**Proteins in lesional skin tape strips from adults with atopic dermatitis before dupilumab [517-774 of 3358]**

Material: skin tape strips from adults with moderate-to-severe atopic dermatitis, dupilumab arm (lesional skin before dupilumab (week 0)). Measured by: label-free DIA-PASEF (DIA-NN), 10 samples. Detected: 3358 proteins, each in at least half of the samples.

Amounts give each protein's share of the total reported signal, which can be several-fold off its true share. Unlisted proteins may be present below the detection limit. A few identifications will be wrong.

| gene name | protein name | abundance (%) |
| --- | --- | --- |
| KRT32 | Keratin, type I cuticular Ha2 | 0.018 |
| SET | Protein SET | 0.018 |
| CAPG | Macrophage-capping protein | 0.018 |
| PURA | Transcriptional activator protein Pur-alpha | 0.018 |
| MMP9 | Matrix metalloproteinase-9 | 0.018 |
| IL1RN | Interleukin-1 receptor antagonist protein | 0.018 |
| LRG1 | Leucine-rich alpha-2-glycoprotein | 0.018 |
| GPT | Alanine aminotransferase 1 | 0.018 |
| PPP1CA | Serine/threonine-protein phosphatase PP1-alpha catalytic subunit | 0.018 |
| ATP6V0D1 | V-type proton ATPase subunit d 1 | 0.018 |
| BCAP31 | B-cell receptor-associated protein 31 | 0.018 |
| TUBB6 | Tubulin beta-6 chain | 0.018 |
| YWHAB | 14-3-3 protein beta/alpha | 0.018 |
| RPL7A | Large ribosomal subunit protein eL8 | 0.018 |
| F2 | Prothrombin | 0.018 |
| CTTN | Src substrate cortactin | 0.018 |
| PLCXD1 | PI-PLC X domain-containing protein 1 | 0.018 |
| SYNGR2 | Synaptogyrin-2 | 0.018 |
| RPS5 | Small ribosomal subunit protein uS7 | 0.018 |
| RBP4 | Retinol-binding protein 4 | 0.018 |
| RAB25 | Ras-related protein Rab-25 | 0.018 |
| CFB | Complement factor B | 0.018 |
| AP2B1 | AP-2 complex subunit beta | 0.018 |
| HNRNPM | Heterogeneous nuclear ribonucleoprotein M | 0.018 |
| CYFIP2 | Cytoplasmic FMR1-interacting protein 2 | 0.018 |
| ATP6V1A | V-type proton ATPase catalytic subunit A | 0.018 |
| CAPNS1 | Calpain small subunit 1 | 0.018 |
| HNRNPA2B1 | Heterogeneous nuclear ribonucleoproteins A2/B1 | 0.017 |
| PURB | Transcriptional regulator protein Pur-beta | 0.017 |
| EIF4H | Eukaryotic translation initiation factor 4H | 0.017 |
| CKAP4 | Cytoskeleton-associated protein 4 | 0.017 |
| ETF1 | Eukaryotic peptide chain release factor subunit 1 | 0.017 |
| RRBP1 | Ribosome-binding protein 1 | 0.017 |
| HNRNPU | Heterogeneous nuclear ribonucleoprotein U | 0.017 |
| IGLV1-47 | Immunoglobulin lambda variable 1-47 | 0.017 |
| RPL7 | Large ribosomal subunit protein uL30 | 0.017 |
| G6PD | Glucose-6-phosphate 1-dehydrogenase | 0.017 |
| AGT | Angiotensinogen | 0.017 |
| ARPC1A | Actin-related protein 2/3 complex subunit 1A | 0.017 |
| C4BPA | C4b-binding protein alpha chain | 0.017 |
| TAPBP | Tapasin | 0.017 |
| CD44 | CD44 antigen | 0.017 |
| ALDH3A1 | Aldehyde dehydrogenase, dimeric NADP-preferring | 0.017 |
| PDCD6IP | Programmed cell death 6-interacting protein | 0.017 |
| TMEM33 | Transmembrane protein 33 | 0.017 |
| APOA4 | Apolipoprotein A-IV | 0.017 |
| SPINK5 | Serine protease inhibitor Kazal-type 5 | 0.017 |
| SERPINC1 | Antithrombin-III | 0.017 |
| MAPK13 | Mitogen-activated protein kinase 13 | 0.016 |
| RPS4X | Small ribosomal subunit protein eS4, X isoform | 0.016 |
| TCP1 | T-complex protein 1 subunit alpha | 0.016 |
| ANXA11 | Annexin A11 | 0.016 |
| SNRPB/SNRPN | Small nuclear ribonucleoprotein-associated proteins B and B' | 0.016 |
| SSR1 | Translocon-associated protein subunit alpha | 0.016 |
| ATIC | Bifunctional purine biosynthesis protein ATIC | 0.016 |
| TUBB2A | Tubulin beta-2A chain | 0.016 |
| PPP3CA | Protein phosphatase 3 catalytic subunit alpha | 0.016 |
| RPS14 | Small ribosomal subunit protein uS11 | 0.016 |
| SLPI | Antileukoproteinase | 0.016 |
| PFKFB3 | 6-phosphofructo-2-kinase/fructose-2,6-bisphosphatase 3 | 0.016 |
| KPNA6 | Importin subunit alpha-7 | 0.016 |
| LNPEP | Leucyl-cystinyl aminopeptidase | 0.016 |
| EIF2S3 | Eukaryotic translation initiation factor 2 subunit 3 | 0.016 |
| GMFB | Glia maturation factor beta | 0.016 |
| MYH14 | Myosin-14 | 0.016 |
| ENDOU | Uridylate-specific endoribonuclease | 0.016 |
| KRT79 | Keratin, type II cytoskeletal 79 | 0.016 |
| RPLP0 | Large ribosomal subunit protein uL10 | 0.016 |
| WFDC12 | WAP four-disulfide core domain protein 12 | 0.016 |
| HNRNPA3 | Heterogeneous nuclear ribonucleoprotein A3 | 0.016 |
| STIP1 | Stress-induced-phosphoprotein 1 | 0.016 |
| IL18 | Interleukin-18 | 0.016 |
| CCT3 | T-complex protein 1 subunit gamma | 0.016 |
| DARS1 | Aspartate--tRNA ligase, cytoplasmic | 0.016 |
| PFKL | ATP-dependent 6-phosphofructokinase, liver type | 0.016 |
| SRI | Sorcin | 0.016 |
| SEC61B | Protein transport protein Sec61 subunit beta | 0.016 |
| PAFAH1B1 | Platelet-activating factor acetylhydrolase IB subunit beta | 0.016 |
| RAD23B | UV excision repair protein RAD23 homolog B | 0.016 |
| ARHGAP29 | Rho GTPase-activating protein 29 | 0.016 |
| GNA15 | Guanine nucleotide-binding protein subunit alpha-15 | 0.016 |
| CANX | Calnexin | 0.016 |
| LTA4H | Leukotriene A-4 hydrolase | 0.015 |
| TMED7 | Transmembrane emp24 domain-containing protein 7 | 0.015 |
| RPL13A | Large ribosomal subunit protein uL13 | 0.015 |
| SPTBN2 | Spectrin beta chain, non-erythrocytic 2 | 0.015 |
| NDRG2 | Protein NDRG2 | 0.015 |
| GET4 | Golgi to ER traffic protein 4 homolog | 0.015 |
| CUTA | Protein CutA | 0.015 |
| NLRP10 | NACHT, LRR and PYD domains-containing protein 10 | 0.015 |
| UBA1 | Ubiquitin-like modifier-activating enzyme 1 | 0.015 |
| RPL3 | Large ribosomal subunit protein uL3 | 0.015 |
| DTD1 | D-aminoacyl-tRNA deacylase 1 | 0.015 |
| ALDH3A2 | Aldehyde dehydrogenase family 3 member A2 | 0.015 |
| PSMC2 | 26S proteasome regulatory subunit 7 | 0.015 |
| COPA | Coatomer subunit alpha | 0.015 |
| NARS1 | Asparagine--tRNA ligase, cytoplasmic | 0.015 |
| ILF2 | Interleukin enhancer-binding factor 2 | 0.015 |
| GOT2 | Aspartate aminotransferase, mitochondrial | 0.015 |
| PI3 | Elafin | 0.015 |
| APRT | Adenine phosphoribosyltransferase | 0.015 |
| GPLD1 | Phosphatidylinositol-glycan-specific phospholipase D | 0.015 |
| GFUS | GDP-L-fucose synthase | 0.015 |
| TM9SF3 | Transmembrane 9 superfamily member 3 | 0.015 |
| GMPR2 | GMP reductase 2 | 0.015 |
| KRT86 | Keratin, type II cuticular Hb6 | 0.015 |
| RTN3 | Reticulon-3 | 0.015 |
| CAPZA2 | F-actin-capping protein subunit alpha-2 | 0.015 |
| AHNAK2 | Protein AHNAK2 | 0.015 |
| ATP6V0A1 | V-type proton ATPase 116 kDa subunit a 1 | 0.014 |
| DECR1 | 2,4-dienoyl-CoA reductase [(3E)-enoyl-CoA-producing], mitochondrial | 0.014 |
| SPINT1 | Kunitz-type protease inhibitor 1 | 0.014 |
| PHB2 | Prohibitin-2 | 0.014 |
| RPS3A | Small ribosomal subunit protein eS1 | 0.014 |
| HNRNPK | Heterogeneous nuclear ribonucleoprotein K | 0.014 |
| ACTN1 | Alpha-actinin-1 | 0.014 |
| CSNK1A1 | Casein kinase I isoform alpha | 0.014 |
| GNB1 | Guanine nucleotide-binding protein G(I)/G(S)/G(T) subunit beta-1 | 0.014 |
| HLA-A | HLA class I histocompatibility antigen, A alpha chain | 0.014 |
| CARMIL1 | F-actin-uncapping protein LRRC16A | 0.014 |
| ARL1 | ADP-ribosylation factor-like protein 1 | 0.014 |
| RPL13 | Large ribosomal subunit protein eL13 | 0.014 |
| WDR77 | Methylosome protein WDR77 | 0.014 |
| TLN1 | Talin-1 | 0.014 |
| RPL14 | Large ribosomal subunit protein eL14 | 0.014 |
| SDR16C5 | Epidermal retinol dehydrogenase 2 | 0.014 |
| AP2S1 | AP-2 complex subunit sigma | 0.014 |
| RPS28 | Small ribosomal subunit protein eS28 | 0.014 |
| CMPK1 | UMP-CMP kinase | 0.014 |
| RUVBL2 | RuvB-like 2 | 0.014 |
| RPL23 | Large ribosomal subunit protein uL14 | 0.014 |
| EIF5A | Eukaryotic translation initiation factor 5A-1 | 0.014 |
| ANXA3 | Annexin A3 | 0.014 |
| NAGA | Alpha-N-acetylgalactosaminidase | 0.014 |
| CTSG | Cathepsin G | 0.014 |
| RALB | Ras-related protein Ral-B | 0.013 |
| B2M | Beta-2-microglobulin | 0.013 |
| XRCC5 | X-ray repair cross-complementing protein 5 | 0.013 |
| DPP4 | Dipeptidyl peptidase 4 | 0.013 |
| EIF3CL/EIF3C | Eukaryotic translation initiation factor 3 subunit C-like protein | 0.013 |
| IARS1 | Isoleucine--tRNA ligase, cytoplasmic | 0.013 |
| IGHV3-7 | Immunoglobulin heavy variable 3-7 | 0.013 |
| SYNCRIP | Heterogeneous nuclear ribonucleoprotein Q | 0.013 |
| MAPK1 | Mitogen-activated protein kinase 1 | 0.013 |
| RPL10 | Large ribosomal subunit protein uL16 | 0.013 |
| LANCL1 | Glutathione S-transferase LANCL1 | 0.013 |
| KRT31 | Keratin, type I cuticular Ha1 | 0.013 |
| PLD3 | 5'-3' exonuclease PLD3 | 0.013 |
| PYCARD | Apoptosis-associated speck-like protein containing a CARD | 0.013 |
| ANXA9 | Annexin A9 | 0.013 |
| AP1M2 | AP-1 complex subunit mu-2 | 0.013 |
| DSG3 | Desmoglein-3 | 0.013 |
| CRABP2 | Cellular retinoic acid-binding protein 2 | 0.013 |
| RARS1 | Arginine--tRNA ligase, cytoplasmic | 0.013 |
| FN1 | Fibronectin | 0.013 |
| CS | Citrate synthase, mitochondrial | 0.013 |
| GET3 | ATPase GET3 | 0.013 |
| GSR | Glutathione reductase, mitochondrial | 0.013 |
| SMPD3 | Sphingomyelin phosphodiesterase 3 | 0.013 |
| LSM3 | U6 snRNA-associated Sm-like protein LSm3 | 0.013 |
| PRSS8 | Prostasin | 0.013 |
| IGHV5-51 | Immunoglobulin heavy variable 5-51 | 0.013 |
| CAND1 | Cullin-associated NEDD8-dissociated protein 1 | 0.013 |
| AHSG | Alpha-2-HS-glycoprotein | 0.013 |
| FDPS | Farnesyl pyrophosphate synthase | 0.013 |
| UBE2V1 | Ubiquitin-conjugating enzyme E2 variant 1 | 0.013 |
| SPTAN1 | Spectrin alpha chain, non-erythrocytic 1 | 0.013 |
| DHX9 | ATP-dependent RNA helicase A | 0.013 |
| NAGK | N-acetyl-D-glucosamine kinase | 0.013 |
| BLVRB | Flavin reductase (NADPH) | 0.013 |
| PDXK | Pyridoxal kinase | 0.013 |
| GPHN | Gephyrin | 0.013 |
| RPL18A | Large ribosomal subunit protein eL20 | 0.012 |
| SURF4 | Surfeit locus protein 4 | 0.012 |
| PA2G4 | Proliferation-associated protein 2G4 | 0.012 |
| PTGES3 | Prostaglandin E synthase 3 | 0.012 |
| PPP2R1A | Serine/threonine-protein phosphatase 2A 65 kDa regulatory subunit A alpha isoform | 0.012 |
| SARS1 | Serine--tRNA ligase, cytoplasmic | 0.012 |
| SNRPGP15/SNRPG | Putative small nuclear ribonucleoprotein G-like protein 15 | 0.012 |
| ACADVL | Very long-chain specific acyl-CoA dehydrogenase, mitochondrial | 0.012 |
| EIF3B | Eukaryotic translation initiation factor 3 subunit B | 0.012 |
| CDC42 | Cell division control protein 42 homolog | 0.012 |
| KHDRBS1 | KH domain-containing, RNA-binding, signal transduction-associated protein 1 | 0.012 |
| LMNB2 | Lamin-B2 | 0.012 |
| SAA4 | Serum amyloid A-4 protein | 0.012 |
| GMPPB | Mannose-1-phosphate guanylyltransferase catalytic subunit beta | 0.012 |
| FUCA1 | Tissue alpha-L-fucosidase | 0.012 |
| TM9SF4 | Transmembrane 9 superfamily member 4 | 0.012 |
| NPC2 | NPC intracellular cholesterol transporter 2 | 0.012 |
| SRM | Spermidine synthase | 0.012 |
| GAA | Lysosomal alpha-glucosidase | 0.012 |
| FAM25A/FAM25C/FAM25G | Protein FAM25A | 0.012 |
| NSUN2 | RNA cytosine C(5)-methyltransferase NSUN2 | 0.012 |
| CCT4 | T-complex protein 1 subunit delta | 0.012 |
| KIF13B | Kinesin-like protein KIF13B | 0.012 |
| ANKRD22 | Ankyrin repeat domain-containing protein 22 | 0.012 |
| EMC1 | ER membrane protein complex subunit 1 | 0.012 |
| NIT2 | Omega-amidase NIT2 | 0.012 |
| PDIA6 | Protein disulfide-isomerase A6 | 0.012 |
| RAB21 | Ras-related protein Rab-21 | 0.012 |
| RPS20 | Small ribosomal subunit protein uS10 | 0.012 |
| RDH12 | Retinol dehydrogenase 12 | 0.012 |
| SLC25A3 | Solute carrier family 25 member 3 | 0.012 |
| SAR1A | Small COPII coat GTPase SAR1A | 0.012 |
| PSMB8 | Proteasome subunit beta type-8 | 0.012 |
| RPS13 | Small ribosomal subunit protein uS15 | 0.012 |
| HSPA4 | Heat shock 70 kDa protein 4 | 0.012 |
| PGD | 6-phosphogluconate dehydrogenase, decarboxylating | 0.012 |
| RPL5 | Large ribosomal subunit protein uL18 | 0.012 |
| GLB1 | Beta-galactosidase | 0.012 |
| PADI1 | Protein-arginine deiminase type-1 | 0.012 |
| ATP2A2 | Sarcoplasmic/endoplasmic reticulum calcium ATPase 2 | 0.012 |
| TFG | Protein TFG | 0.012 |
| HSPA9 | Stress-70 protein, mitochondrial | 0.012 |
| CLU | Clusterin | 0.012 |
| CKB | Creatine kinase B-type | 0.012 |
| VTA1 | Vacuolar protein sorting-associated protein VTA1 homolog | 0.012 |
| SRSF7 | Serine/arginine-rich splicing factor 7 | 0.012 |
| ATP5MG | ATP synthase F(0) complex subunit g, mitochondrial | 0.012 |
| PSMD3 | 26S proteasome non-ATPase regulatory subunit 3 | 0.012 |
| GLA | Alpha-galactosidase A | 0.012 |
| GSDMC | Gasdermin-C | 0.012 |
| RPN2 | Dolichyl-diphosphooligosaccharide--protein glycosyltransferase subunit 2 | 0.011 |
| RER1 | Protein RER1 | 0.011 |
| MMP7 | Matrilysin | 0.011 |
| EIF3F | Eukaryotic translation initiation factor 3 subunit F | 0.011 |
| PYGL | Glycogen phosphorylase, liver form | 0.011 |
| HYOU1 | Hypoxia up-regulated protein 1 | 0.011 |
| CRYBG1 | Beta/gamma crystallin domain-containing protein 1 | 0.011 |
| DDT | D-dopachrome decarboxylase | 0.011 |
| CBR1 | Carbonyl reductase [NADPH] 1 | 0.011 |
| ITIH4 | Inter-alpha-trypsin inhibitor heavy chain H4 | 0.011 |
| APOC1 | Apolipoprotein C-I | 0.011 |
| VSNL1 | Visinin-like protein 1 | 0.011 |
| RPL27 | Large ribosomal subunit protein eL27 | 0.011 |
| PDLIM1 | PDZ and LIM domain protein 1 | 0.011 |
| SRSF1 | Serine/arginine-rich splicing factor 1 | 0.011 |
| COX4I1 | Cytochrome c oxidase subunit 4 isoform 1, mitochondrial | 0.011 |
| ARHGEF10L | Rho guanine nucleotide exchange factor 10-like protein | 0.011 |
| PPA1 | Inorganic pyrophosphatase | 0.011 |
| VDAC3 | Non-selective voltage-gated ion channel VDAC3 | 0.011 |
| APMAP | Adipocyte plasma membrane-associated protein | 0.011 |
| HLA-DRA | HLA class II histocompatibility antigen, DR alpha chain | 0.011 |
| ATP6V1G1 | V-type proton ATPase subunit G 1 | 0.011 |
| PSMC5 | 26S proteasome regulatory subunit 8 | 0.011 |
| RPS7 | Small ribosomal subunit protein eS7 | 0.011 |
| REEP5 | Receptor expression-enhancing protein 5 | 0.011 |
| KRT24 | Keratin, type I cytoskeletal 24 | 0.011 |
| XRCC6 | X-ray repair cross-complementing protein 6 | 0.011 |
| PSPH | Phosphoserine phosphatase | 0.011 |
| MUCL1 | Mucin-like protein 1 | 0.011 |
| SH3BGRL3 | SH3 domain-binding glutamic acid-rich-like protein 3 | 0.011 |
| SCEL | Sciellin | 0.011 |
| APOH | Beta-2-glycoprotein 1 | 0.011 |
| ACTR1B | Beta-centractin | 0.011 |
| PTPA | Serine/threonine-protein phosphatase 2A activator | 0.011 |
| RPL36 | Large ribosomal subunit protein eL36 | 0.011 |
| ERP44 | Endoplasmic reticulum resident protein 44 | 0.011 |